== Caenorhabditis elegans abhd-3.2, Protein abhd-3.2 [Q18610] ==

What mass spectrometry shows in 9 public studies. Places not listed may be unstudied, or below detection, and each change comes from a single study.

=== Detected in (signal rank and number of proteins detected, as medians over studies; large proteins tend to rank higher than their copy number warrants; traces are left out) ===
• intestine; rank 1300 of 2100 (1 study)
• whole body; rank 3000 of 5300 (3 studies, 2100 to 3600)
• whole animal; rank 3500 of 5500 (2 studies, 2900 to 4200)
• young adult; rank 3600 of 5400 (1 study)

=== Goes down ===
• whole L1 larvae of Caenorhabditis elegans (wild type N2) | UV-B (60 mJ/cm2, 6 h) vs mock treatment | 47-fold (n=5)
• whole L1 larvae of Caenorhabditis elegans lin-52(n771) mutants | UV-B (60 mJ/cm2, 6 h) vs mock treatment | 56-fold (n=5)
• insoluble protein aggregates from Caenorhabditis elegans | day 6 vs day 0, wild type | quantified only in wt D0 (n=3)
• whole Caenorhabditis elegans worms | ufd-3 mutant vs wild type | 1.6-fold (n=3)
• 1-day-old adult Caenorhabditis elegans wild-type worms | cisplatin (300 ug/ml, 6 h) vs untreated | 1.4-fold (n=4)
• 1-day-old adult Caenorhabditis elegans sek-1 mutant worms | cisplatin (300 ug/ml, 6 h) vs untreated, in sek-1 mutants | 1.3-fold (n=4)

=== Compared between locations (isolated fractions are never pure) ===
• Caenorhabditis elegans | gonad vs intestine, single-worm tissue | quantified only in intestine, 1 worm (n=6)
• Caenorhabditis elegans | gonad vs intestine, tissue pooled from five worms | quantified only in intestine, 5 worms (n=4)
• Caenorhabditis elegans | gonad vs intestine | quantified only in intestine (n=3)